## Calmodulin-3 (CAM3) in Oryza sativa

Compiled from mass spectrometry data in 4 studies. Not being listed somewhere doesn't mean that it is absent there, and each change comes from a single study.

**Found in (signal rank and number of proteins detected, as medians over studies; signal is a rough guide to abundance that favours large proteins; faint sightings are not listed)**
  cultured cells: no. 250 of 1900 (1 study)
  leaf: no. 1900 of 3800 (2 studies, 180 to 3700)

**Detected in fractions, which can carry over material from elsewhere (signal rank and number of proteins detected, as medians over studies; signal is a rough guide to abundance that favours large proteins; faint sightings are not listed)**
  mature grain, starch granules: no. 200 of 1200 (1 study)